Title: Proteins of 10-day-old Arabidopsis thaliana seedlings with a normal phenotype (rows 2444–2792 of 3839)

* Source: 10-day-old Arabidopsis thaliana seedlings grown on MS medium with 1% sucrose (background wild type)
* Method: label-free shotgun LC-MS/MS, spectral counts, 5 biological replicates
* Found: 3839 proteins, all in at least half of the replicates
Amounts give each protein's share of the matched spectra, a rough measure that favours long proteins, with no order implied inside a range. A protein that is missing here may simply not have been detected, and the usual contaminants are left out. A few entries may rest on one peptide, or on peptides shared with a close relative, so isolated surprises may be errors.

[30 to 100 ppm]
4CL2 (4-coumarate--CoA ligase 2) [Q9S725]; AARE (Acylamino-acid-releasing enzyme) [Q84LM4]; ABC1K7 (Protein ACTIVITY OF BC1 COMPLEX KINASE 7, chloroplastic) [B9DGY1]; ABCI20 (ABC transporter I family member 20) [Q9LZ98]; ABCI21 (ABC transporter I family member 21) [Q9XF19]; ABH1 (Nuclear cap-binding protein subunit 1) [Q9SIU2]; ADT2 (Arogenate dehydratase/prephenate dehydratase 2, chloroplastic) [Q9SSE7]; ADT4 (Arogenate dehydratase 4, chloroplastic) [O22241]; AGAL1 (Alpha-galactosidase 1) [Q9FT97]; AGP31 (Non-classical arabinogalactan protein 31) [Q9FZA2]; AHP2 (Histidine-containing phosphotransfer protein 2) [Q9ZNV8]; AL7 (PHD finger protein ALFIN-LIKE 7) [Q8LA16]; ALY1 (THO complex subunit 4A) [Q8L773]; ANN4 (Annexin D4) [Q9ZVJ6]; AP2M (AP-2 complex subunit mu) [O23140]; APA3 (Aspartic proteinase A3) [Q9XEC4]; APL3 (Glucose-1-phosphate adenylyltransferase large subunit 3, chloroplastic) [P55231]; ARC6 (Protein ACCUMULATION AND REPLICATION OF CHLOROPLASTS 6, chloroplastic) [Q9FIG9]; ASA2 (Anthranilate synthase alpha subunit 2, chloroplastic) [P32069]; At1g05320 (FUNCTIONS IN: molecular_function unknown) [AT1G05320]; At1g11360 (Adenine nucleotide alpha hydrolases-like superfamily protein) [AT1G11360]; At1g14345 (NAD(P)-linked oxidoreductase superfamily protein) [AT1G14345]; At1g14950 (Polyketide cyclase/dehydrase and lipid transport superfamily protein) [AT1G14950]; AT1G19140.1 (FUNCTIONS IN: molecular_function unknown); At1g20050 (Probable 3-beta-hydroxysteroid-Delta(8),Delta(7)-isomerase) [O48962]; AT1G20220.1 (Alba DNA/RNA-binding protein); At1g22430 (Alcohol dehydrogenase-like 1) [Q9SK86].
At1g23170 (Protein of unknown function DUF2359, transmembrane) [AT1G23170]; AT1G24340.1 (FAD/NAD(P)-binding oxidoreductase family protein); At1g26850 (Probable methyltransferase PMT2) [B9DFI7]; At1g27752 (Ubiquitin system component Cue protein) [AT1G27752]; At1g43860 (sequence-specific DNA binding transcription factors) [AT1G43860]; At1g44820 (Peptidase M20/M25/M40 family protein) [AT1G44820]; At1g44835 (YbaK/aminoacyl-tRNA synthetase-associated domain) [AT1G44835]; AT1G48620.1 (high mobility group A5); At1g49140 (NADH dehydrogenase [ubiquinone] 1 beta subcomplex subunit 10-A) [Q9M9B4]; At1g50140 (P-loop containing nucleoside triphosphate hydrolases superfamily protein) [AT1G50140]; At1g55160 (unknown protein) [AT1G55160]; At1g59600 (ZCW7) [AT1G59600]; At1g59960 (NAD(P)-linked oxidoreductase superfamily protein) [AT1G59960]; At1g60990 (Putative transferase At1g60990, chloroplastic) [Q681Y3]; At1g63780 (Ribosomal RNA processing Brix domain protein) [AT1G63780]; At1g65010 (Putative WEB family protein At1g65010, chloroplastic) [F4I8B9]; At1g75460 (ATP-dependent protease La (LON) domain protein) [AT1G75460]; At1g77122 (At1g77122) [AT1G77122]; At1g78915 (Tetratricopeptide repeat (TPR)-like superfamily protein) [AT1G78915]; At2g03510 (SPFH/Band 7/PHB domain-containing membrane-associated protein family) [AT2G03510]; At2g16460 (Protein of unknown function (DUF1640)) [AT2G16460]; At2g17972 (unknown protein) [AT2G17972]; At2g20930 (SNARE-like superfamily protein) [AT2G20930]; At2g23370 (unknown protein) [AT2G23370]; At2g25830 (Probable transcriptional regulatory protein At2g25830) [O82314]; At2g30695 (FUNCTIONS IN: molecular_function unknown) [AT2G30695]; AT2G32180.1 (plastid transcriptionally active 18).
At2g33255 (Haloacid dehalogenase-like hydrolase domain-containing protein At2g33255) [Q8RYE9]; AT2G34510.1 (Protein of unknown function, DUF642); At2g35810 (unknown protein) [AT2G35810]; At2g36290 (alpha/beta-Hydrolases superfamily protein) [AT2G36290]; At2g41380 (S-adenosyl-L-methionine-dependent methyltransferases superfamily protein) [AT2G41380]; At2g42770 (Peroxisomal membrane 22 kDa (Mpv17/PMP22) family protein) [AT2G42770]; At2g43620 (Endochitinase At2g43620) [O22841]; At2g45640 (Histone deacetylase complex subunit SAP18) [O64644]; At2g46140 (Desiccation-related protein At2g46140) [O82355]; At2g47640 (Small nuclear ribonucleoprotein family protein) [AT2G47640]; At2g47970 (NPL4-like protein 2) [O82264]; At3g02770 (Putative 4-hydroxy-4-methyl-2-oxoglutarate aldolase 1) [Q9M8R9]; At3g05230 (Signal peptidase complex subunit 3A) [Q9MA96]; At3g05600 (alpha/beta-Hydrolases superfamily protein) [AT3G05600]; At3g06610 (DNA-binding enhancer protein-related) [AT3G06610]; At3g07170 (Sterile alpha motif (SAM) domain-containing protein) [AT3G07170]; At3g07670 (Rubisco methyltransferase family protein) [AT3G07670]; AT3G07750.1 (3'-5'-exoribonuclease family protein); At3g11780 (MD-2-related lipid recognition domain-containing protein / ML domain-containing protein) [AT3G11780]; At3g11930 (Adenine nucleotide alpha hydrolases-like superfamily protein) [AT3G11930]; At3g12010 (FUNCTIONS IN: molecular_function unknown) [AT3G12010]; At3g12640 (RNA binding (RRM/RBD/RNP motifs) family protein) [AT3G12640]; AT3G13180.1 (NOL1/NOP2/sun family protein / antitermination NusB domain-containing protein); AT3G15690.2 (Single hybrid motif superfamily protein); At3g18410 (NADH dehydrogenase [ubiquinone] 1 beta subcomplex subunit 10-B) [Q94C12]; At3g19340 (Protein of unknown function (DUF3754)) [AT3G19340]; At3g22845 (Transmembrane emp24 domain-containing protein p24beta3) [Q9LIL4].
At3g25680 (FUNCTIONS IN: molecular_function unknown) [AT3G25680]; At3g28460 (methyltransferases) [AT3G28460]; At3g30841 (Cofactor-independent phosphoglycerate mutase) [AT3G30841]; At3g44620 (protein tyrosine phosphatases) [AT3G44620]; At3g47000 (Glycosyl hydrolase family protein) [AT3G47000]; At3g50270 (HXXXD-type acyl-transferase family protein) [AT3G50270]; At3g51050 (FG-GAP repeat-containing protein) [AT3G51050]; At3g53970 (Probable proteasome inhibitor) [Q9M330]; AT3G56630.1 (cytochrome P450, family 94, subfamily D, polypeptide 2); At3g57990 (unknown protein) [AT3G57990]; At3g59480 (Probable fructokinase-4) [Q9M1B9]; AT3G61540.1 (alpha/beta-Hydrolases superfamily protein); AT3G61820.1 (Eukaryotic aspartyl protease family protein); AT4G00860.1 (Protein of unknown function (DUF1138)); At4g01037 (Protein WHAT'S THIS FACTOR 1 homolog, chloroplastic) [A0MFS5]; At4g02480 (AAA-type ATPase family protein) [AT4G02480]; At4g08320 (Tetratricopeptide repeat (TPR)-like superfamily protein) [AT4G08320]; AT4G10060.1 (Beta-glucosidase, GBA2 type family protein); AT4G10750.1 (Phosphoenolpyruvate carboxylase family protein); At4g11175 (Translation initiation factor IF-1, chloroplastic) [O82499]; At4g14100 (Uncharacterized protein At4g14100) [Q67YC9]; At4g23620 (Ribosomal protein L25/Gln-tRNA synthetase, anti-codon-binding domain) [AT4G23620]; At4g24130 (Protein of unknown function, DUF538) [AT4G24130]; At4g25900 (Galactose mutarotase-like superfamily protein) [AT4G25900]; At4g26650 (RNA-binding (RRM/RBD/RNP motifs) family protein) [AT4G26650]; At4g27720.1 (Major facilitator superfamily protein) [AT4G27720.1]; At4g28480 (DNAJ heat shock family protein) [AT4G28480].
At4g28740 (FUNCTIONS IN: molecular_function unknown) [AT4G28740]; At4g29270 (HAD superfamily, subfamily IIIB acid phosphatase) [AT4G29270]; At4g29590 (S-adenosyl-L-methionine-dependent methyltransferases superfamily protein) [AT4G29590]; At4g31530 (NAD(P)-binding Rossmann-fold superfamily protein) [AT4G31530]; At4g31790 (Probable diphthine methyl ester synthase) [O81769]; At4g34150 (Calcium-dependent lipid-binding (CaLB domain) family protein) [AT4G34150]; At4g34920 (PLC-like phosphodiesterases superfamily protein) [AT4G34920]; At4g36195 (Serine carboxypeptidase S28 family protein) [AT4G36195]; At4g37550 (Acetamidase/Formamidase family protein) [AT4G37550]; AT4G39040.2 (RNA-binding CRS1 / YhbY (CRM) domain protein); At5g04420 (Galactose oxidase/kelch repeat superfamily protein) [AT5G04420]; AT5G05520.1 (Outer membrane OMP85 family protein); AT5G06260.1 (TLD-domain containing nucleolar protein); AT5G08050.1 (Protein of unknown function (DUF1118)); AT5G08060.1 (unknown protein); At5g11680 (FUNCTIONS IN: molecular_function unknown) [AT5G11680]; AT5G19290.1 (alpha/beta-Hydrolases superfamily protein); At5g20060 (alpha/beta-Hydrolases superfamily protein) [AT5G20060]; At5g20140 (SOUL heme-binding family protein) [AT5G20140]; At5g22020 (Calcium-dependent phosphotriesterase superfamily protein) [AT5G22020]; At5g25070 (unknown protein) [AT5G25070]; At5g27390 (Mog1/PsbP/DUF1795-like photosystem II reaction center PsbP family protein) [AT5G27390]; At5g27560 (Domain of unknown function (DUF1995)) [AT5G27560]; At5g41770 (crooked neck protein, putative / cell cycle protein, putative) [AT5G41770]; AT5G42070.1 (unknown protein); At5g44380 (Berberine bridge enzyme-like 24) [Q9FKV0]; At5g44500 (Small nuclear ribonucleoprotein family protein) [AT5G44500].
At5g46070 (Guanylate-binding family protein) [AT5G46070]; AT5G47860.1 (Protein of unknown function (DUF1350)); At5g51220 (ubiquinol-cytochrome C chaperone family protein) [AT5G51220]; At5g53070 (Ribosomal protein L9/RNase H1) [AT5G53070]; At5g53140 (Probable protein phosphatase 2C 76) [Q94AT1]; At5g53860 (embryo defective 2737) [AT5G53860]; AT5G54100.1 (SPFH/Band 7/PHB domain-containing membrane-associated protein family); At5g57700 (BNR/Asp-box repeat family protein) [AT5G57700]; AT5G57960.1 (GTP-binding protein, HflX); At5g58640 (Selenoprotein, Rdx type) [AT5G58640]; At5g59870 (Probable histone H2A.7) [Q9FJE8]; At5g65250 (unknown protein) [AT5G65250]; At5g66420 (LOCATED IN: cellular_component unknown) [AT5G66420]; AT5G66860.1 (Ribosomal protein L25/Gln-tRNA synthetase, anti-codon-binding domain); BASS2 (Sodium/pyruvate cotransporter BASS2, chloroplastic) [Q1EBV7]; BCAT5 (Branched-chain-amino-acid aminotransferase 5, chloroplastic) [Q9FYA6]; BCCP2 (Biotin carboxyl carrier protein of acetyl-CoA carboxylase 2, chloroplastic) [Q9LLC1]; BGLU26 (Beta-glucosidase 26, peroxisomal) [O64883]; BIO2 (Biotin synthase, mitochondrial) [P54967]; BOB1 (Protein BOBBER 1) [Q9LV09]; BSL1 (Serine/threonine-protein phosphatase BSL1) [Q8L7U5]; BSL3 (Serine/threonine-protein phosphatase BSL3) [Q9SHS7]; BT1 (Adenine nucleotide transporter BT1, chloroplastic/mitochondrial) [Q9SUV1]; CARK1 (Receptor-like cytoplasmic kinase 1) [Q9LUT0]; CBSCBS2 (SNF1-related protein kinase regulatory subunit gamma-1-like) [Q9CAR3]; CDA1 (Cytidine deaminase 1) [O65896]; CDI (Protein CDI) [Q9XIP8].
CGR3 (Probable pectin methylesterase CGR3) [Q0WPN7]; ChiC (Class V chitinase) [O81862]; CIB22 (NADH dehydrogenase [ubiquinone] 1 beta subcomplex subunit 9) [Q945M1]; CKA2 (Casein kinase II subunit alpha-2) [Q08466]; CKA4 (Casein kinase II subunit alpha-4, chloroplastic) [O64816]; CLC-A (Chloride channel protein CLC-a) [P92941]; CLPF (Clp protease adapter protein ClpF, chloroplastic) [Q67Y99]; COG1 (Conserved oligomeric Golgi complex subunit 1) [Q9FFF3]; COG8 (Conserved oligomeric Golgi complex subunit 8) [Q84K25]; COX5B-2 (Cytochrome c oxidase subunit 5b-2, mitochondrial) [Q9SSB8]; CRP1 (Pentatricopeptide repeat-containing protein At5g42310, chloroplastic) [Q8L844]; CRT3 (Calreticulin-3) [O04153]; CS26 (S-sulfo-L-cysteine synthase (O-acetyl-L-serine-dependent), chloroplastic) [O22682]; CURT1C (Protein CURVATURE THYLAKOID 1C, chloroplastic) [Q9M812]; CXE4 (Probable carboxylesterase 4, mitochondrial) [Q9FX93]; CYCLASE1 (Cyclase-like protein 1) [Q93V74]; CYCLASE2 (Cyclase-like protein 2) [Q94JT5]; CYP22 (Peptidyl-prolyl cis-trans isomerase CYP22) [Q9ZVJ4]; CYP26-2 (Peptidyl-prolyl cis-trans isomerase CYP26-2, chloroplastic) [F4HTT6]; CYP71A22 (Cytochrome P450 71A22) [Q9STL1]; CYTC-1 (Cytochrome c-1) [O23138]; D14 (Strigolactone esterase D14) [Q9SQR3]; DBP (Remorin) [O80837]; DCL (Protein DCL homolog, chloroplastic) [Q9C642]; DGP3 (DAR GTPase 3, chloroplastic) [Q8H1F6]; DGR1 (Protein DUF642 L-GALACTONO-1,4-LACTONE-RESPONSIVE GENE 1) [Q9SSB7]; DIR20 (Dirigent protein 20) [Q9C891].
DIT2-1 (Dicarboxylate transporter 2.1, chloroplastic) [Q9FMF7]; ECR (Very-long-chain enoyl-CoA reductase) [Q9M2U2]; ECT4 (YTH domain-containing protein ECT4) [A0A1P8AS03]; EHD2 (EH domain-containing protein 2) [B3LF48]; EIF4B1 (Eukaryotic translation initiation factor 4B1) [Q9LIN5]; ENO3 (Cytosolic enolase 3) [Q9ZW34]; ENT1 (Equilibrative nucleotide transporter 1) [Q8VXY7]; EPSIN2 (Clathrin interactor EPSIN 2) [Q67YI9]; ERF1-1 (Eukaryotic peptide chain release factor subunit 1-1) [Q39097]; FAD7 (sn-2 acyl-lipid omega-3 desaturase (ferredoxin), chloroplastic) [P46310]; FAH (Fumarylacetoacetase) [Q8RW90]; FAHD1 (Oxaloacetate tautomerase FAHD1, mitochondrial) [Q93ZE5]; FAX1 (Protein FATTY ACID EXPORT 1, chloroplastic) [Q93V66]; FIM5 (Fimbrin-5) [Q9FKI0]; FKBP13 (Peptidyl-prolyl cis-trans isomerase FKBP13, chloroplastic) [Q9SCY2]; FKBP16-3 (Peptidyl-prolyl cis-trans isomerase FKBP16-3, chloroplastic) [O22870]; FMOGS-OX3 (Flavin-containing monooxygenase FMO GS-OX3) [Q9SXE1]; FTSHI2 (Probable inactive ATP-dependent zinc metalloprotease FTSHI 2, chloroplastic) [A8MPR5]; FTSHI4 (Probable inactive ATP-dependent zinc metalloprotease FTSHI 4, chloroplastic) [F4KF14]; FYPP3 (Phytochrome-associated serine/threonine-protein phosphatase 3) [Q9LHE7]; GAE6 (UDP-glucuronate 4-epimerase 6) [Q9LIS3]; GAUT1 (Polygalacturonate 4-alpha-galacturonosyltransferase) [Q9LE59]; GAUT9 (Probable galacturonosyltransferase 9) [Q9FWA4]; GET3C (ATPase GET3C) [Q5XF80]; GID8 (Protein GID8 homolog) [Q84WK5]; GLX2-4 (Probable hydroxyacylglutathione hydrolase 2, chloroplastic) [Q8LDW8]; GNAT8 (GCN5-related N-acetyltransferase 8) [Q9ZV06].
GPP1 ((DL)-glycerol-3-phosphatase 1, mitochondrial) [F4JTE7]; GPP2 ((DL)-glycerol-3-phosphatase 2) [Q8VZP1]; GPT1 (Glucose-6-phosphate/phosphate translocator 1, chloroplastic) [Q9M5A9]; GSTF12 (Glutathione S-transferase F12) [Q9FE46]; GSTU9 (Glutathione S-transferase U9) [Q9FUT0]; HEN2 (DExH-box ATP-dependent RNA helicase DExH10) [Q9ZVW2]; HIR1 (Hypersensitive-induced response protein 1) [Q9FM19]; HISN1B (ATP phosphoribosyltransferase 2, chloroplastic) [Q8GSJ1]; IBR3 (Probable acyl-CoA dehydrogenase IBR3) [Q8RWZ3]; ICL (Isocitrate lyase) [P28297]; IGMT5 (Indole glucosinolate O-methyltransferase 5) [Q9SRD4]; IMPDH (Inosine-5'-monophosphate dehydrogenase 1) [P47996]; ISPD (2-C-methyl-D-erythritol 4-phosphate cytidylyltransferase, chloroplastic) [P69834]; JAL20 (Jacalin-related lectin 20) [O80998]; JMJ30 (Lysine-specific demethylase JMJ30) [Q8RWR1]; KEA3 (K(+) efflux antiporter 3, chloroplastic) [Q9M0Z3]; KEU (SNARE-interacting protein KEULE) [Q9C5X3]; KIN14B (Kinesin-like protein KIN-14B) [Q9FKP4]; LACS7 (Long chain acyl-CoA synthetase 7, peroxisomal) [Q8LKS5]; LARP1A (La-related protein 1A) [Q940X9]; LARP1C (La-related protein 1C) [Q94K80]; LARP6B (La-related protein 6B) [O80567]; LRX3 (Leucine-rich repeat extensin-like protein 3) [Q9T0K5]; LTD (Protein LHCP TRANSLOCATION DEFECT) [Q8VY88]; MAP2B (Methionine aminopeptidase 2B) [Q56Y85]; MEFG1 (Elongation factor G-1, mitochondrial) [Q9C641]; MES3 (Methylesterase 3) [O80477].
Mge1 (GrpE protein homolog 1, mitochondrial) [Q9FLP3]; MKK2 (Mitogen-activated protein kinase kinase 2) [Q9S7U9]; MRSA2 (Peptide methionine sulfoxide reductase A2) [Q9LY15]; MSR2 (Protein MANNAN SYNTHESIS-RELATED 2) [Q0WPA5]; MSR4 (Peptide methionine sulfoxide reductase A4, chloroplastic) [P54150]; MSRB2 (Peptide methionine sulfoxide reductase B2, chloroplastic) [Q9C5C8]; MTERF4 (Transcription termination factor MTERF4, chloroplastic) [Q9ZT96]; MVP1 (Inactive GDSL esterase/lipase-like protein 25) [Q7XA74]; ndhI (NAD(P)H-quinone oxidoreductase subunit I, chloroplastic) [P56755]; NFYC9 (Nuclear transcription factor Y subunit C-9) [Q8L4B2]; NMT3 (Phosphoethanolamine N-methyltransferase 3) [Q9C6B9]; NRPB3 (DNA-directed RNA polymerases II, IV and V subunit 3) [Q39211]; NSN1 (Guanine nucleotide-binding protein-like NSN1) [Q9M8Z5]; NUDT26 (Nudix hydrolase 26, chloroplastic) [Q9CAF2]; NUP155 (Nuclear pore complex protein NUP155) [F4HXV6]; OHP2 (Light-harvesting complex-like protein OHP2, chloroplastic) [Q9FEC1]; OPR3 (12-oxophytodienoate reductase 3) [Q9FUP0]; OST1A (Dolichyl-diphosphooligosaccharide--protein glycosyltransferase subunit 1A) [Q9SFX3]; PANK2 (Pantothenate kinase 2) [Q8L5Y9]; PAP9 (Probable plastid-lipid-associated protein 9, chloroplastic) [Q9M2P7]; PCMP-H66 (Pentatricopeptide repeat-containing protein At2g15690, mitochondrial) [Q9ZQE5]; PDIL1-6 (Protein disulfide isomerase-like 1-6) [Q66GQ3]; PER27 (Peroxidase 27) [Q43735]; PER37 (Peroxidase 37) [Q9LDN9]; PEX11C (Peroxisomal membrane protein 11C) [Q9LQ73]; PGLP2 (Phosphoglycolate phosphatase 2) [Q8GWU0]; PH1 (Pleckstrin homology domain-containing protein 1) [Q9ST43].
PIP1-5 (Probable aquaporin PIP1-5) [Q8LAA6]; PIRL9 (Plant intracellular Ras-group-related LRR protein 9) [Q8VYG9]; PLP1 (Patatin-like protein 1) [O23179]; PP2AB2 (Serine/threonine protein phosphatase 2A 55 kDa regulatory subunit B beta isoform) [Q39247]; PTAC6 (PLASTID TRANSCRIPTIONALLY ACTIVE protein 6, chloroplastic) [Q9XI19]; PTAC7 (Protein PLASTID TRANSCRIPTIONALLY ACTIVE 7) [Q8VZV9]; PTP1 (Protein-tyrosine-phosphatase PTP1) [O82656]; PUX1 (Plant UBX domain-containing protein 1) [Q9LK22]; PUX10 (Plant UBX domain-containing protein 10) [Q9M0N1]; PXN (Peroxisomal nicotinamide adenine dinucleotide carrier) [O04200]; PYL1 (Abscisic acid receptor PYL1) [Q8VZS8]; QPT (Nicotinate-nucleotide pyrophosphorylase [carboxylating], chloroplastic) [Q9ZU32]; QS (Quinolinate synthase, chloroplastic) [Q9FGS4]; RABA5B (Ras-related protein RABA5b) [Q9SRS5]; RAD23C (Ubiquitin receptor RAD23c) [Q84L31]; RANGAP1 (RAN GTPase-activating protein 1) [Q9LE82]; RBL19 (Rhomboid-like protein 19) [Q8LF05]; RBP47B' (Polyadenylate-binding protein RBP47B') [Q8VXZ9]; RBP47C' (Polyadenylate-binding protein RBP47C') [Q9SX80]; RH22 (DEAD-box ATP-dependent RNA helicase 22) [Q944S1]; RH30 (DEAD-box ATP-dependent RNA helicase 30) [Q8W4R3]; RH51 (DEAD-box ATP-dependent RNA helicase 51) [Q9LIH9]; RH8 (DEAD-box ATP-dependent RNA helicase 8) [Q8RXK6]; RKL1 (Probable inactive receptor kinase At1g48480) [Q9LP77]; RLK902 (Probable inactive receptor kinase RLK902) [Q9LVI6]; RPL10AB (Large ribosomal subunit protein uL1y) [P59230]; RPL23A (Large ribosomal subunit protein uL14x/uL14z/uL14y) [P49690].
RPL27AC (Large ribosomal subunit protein uL15x) [P49637]; RPL35AB (Large ribosomal subunit protein eL33z) [Q9FZH0]; RPS11A (Small ribosomal subunit protein uS17z) [P16181]; RPS21C (Small ribosomal subunit protein eS21y) [Q3E902]; RPT2 (Root phototropism protein 2) [Q682S0]; RRA3 (Arabinosyltransferase RRA3) [Q9LN62]; RTNLB1 (Reticulon-like protein B1) [Q9SUR3]; RZ1A (Glycine-rich RNA-binding protein RZ1A) [Q9LIN3]; SCPL26 (Serine carboxypeptidase-like 26) [Q9ZQQ0]; SCPL34 (Serine carboxypeptidase-like 34) [Q0WPR4]; SDR4 (Short-chain dehydrogenase reductase 4) [F4J2Z7]; SEC23D (Protein transport protein SEC23 D) [Q9ZQH3]; SEC24B (Protein transport protein SEC24 B) [Q9M291]; SEC5A (Exocyst complex component SEC5A) [Q8S3U9]; SKL1 (Probable inactive shikimate kinase like 1, chloroplastic) [Q9LW20]; SMD1B (Small nuclear ribonucleoprotein SmD1b) [Q9SY09]; SOT11 (Cytosolic sulfotransferase 11) [Q8RV79]; SPD1 (Protein SEEDLING PLASTID DEVELOPMENT 1) [F4J3R7]; SR34 (Serine/arginine-rich-splicing factor SR34) [O22315]; SSL3 (Protein STRICTOSIDINE SYNTHASE-LIKE 3) [Q8VWF6]; SSU3 (3-isopropylmalate dehydratase small subunit 3) [Q9LYT7]; STN8 (Serine/threonine-protein kinase STN8, chloroplastic) [Q9LZV4]; STR16 (Thiosulfate sulfurtransferase 16, chloroplastic) [Q39129]; SYP121 (Syntaxin-121) [Q9ZSD4]; TAF15B (Transcription initiation factor TFIID subunit 15b) [Q94KD0]; TATB (Sec-independent protein translocase protein TATB, chloroplastic) [Q9XH75]; THO1 (THO complex subunit 1) [Q93VM9].
TIC214 (Protein TIC 214) [P56785]; TIM17-2 (Mitochondrial import inner membrane translocase subunit TIM17-2) [Q9SP35]; TMN3 (Transmembrane 9 superfamily member 3) [Q9ZPS7]; TOL3 (TOM1-like protein 3) [Q9LPL6]; TOM20-4 (Mitochondrial import receptor subunit TOM20-4) [P82805]; TOM2AH2 (Tetraspanin-18) [Q93XY5]; TON1B (Protein TONNEAU 1b) [Q9FQ24]; TOPP2 (Serine/threonine-protein phosphatase PP1 isozyme 2) [P48482]; TOPP3 (Serine/threonine-protein phosphatase PP1 isozyme 3) [P48483]; TPR2 (Topless-related protein 2) [Q9LRZ0]; TS2 (Threonine synthase 2, chloroplastic) [Q9SSP5]; U2AF35A (Splicing factor U2af small subunit A) [Q9S709]; UBP14 (Ubiquitin carboxyl-terminal hydrolase 14) [Q8L6Y1]; UBP24 (Ubiquitin carboxyl-terminal hydrolase 24) [Q9FPS3]; UEV1C (Ubiquitin-conjugating enzyme E2 variant 1C) [Q9SJ44]; UGT74B1 (UDP-glycosyltransferase 74B1) [O48676]; UGT87A2 (UDP-glycosyltransferase 87A2) [O64733]; VAC14 (Protein VAC14 homolog) [Q9ZU97]; VIP3 (WD repeat-containing protein VIP3) [Q9SZQ5]; VPS32.2 (Vacuolar protein sorting-associated protein 32 homolog 2) [Q9SZE4]; VPS53 (Vacuolar protein sorting-associated protein 53 A) [Q0WQF4]; WIN2 (Probable protein phosphatase 2C 59) [Q8RXV3]; WPP1 (WPP domain-containing protein 1) [Q9FMH6]; XK1 (D-ribulose kinase) [Q8L794]; XRN3 (5'-3' exoribonuclease 3) [Q9FQ03].